Helicobacter pylori rpsR (Small ribosomal subunit protein bS18) [P66460]

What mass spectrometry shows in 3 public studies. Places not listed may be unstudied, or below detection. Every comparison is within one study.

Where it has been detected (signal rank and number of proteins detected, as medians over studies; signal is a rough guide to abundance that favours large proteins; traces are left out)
- cultured cells — #180 of 1100 (3 studies, 62 to 230)

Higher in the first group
- shaving supernatant of live Helicobacter pylori strain J99 cells; trypsin shaving vs no trypsin, 10 min, unfixed cells: 3.7-fold (n=4)
- shaving supernatant of live Helicobacter pylori strain J99 cells; trypsin shaving vs no trypsin, 20 min, unfixed cells: 5.1-fold (n=4)
- shaving supernatant of live Helicobacter pylori strain J99 cells; trypsin shaving vs no trypsin, 30 min, unfixed cells: 3.5-fold (n=4)
- shaving supernatant of live Helicobacter pylori strain J99 cells; trypsin shaving vs no trypsin, 10 min, PFA-fixed cells: 2.1-fold (n=4)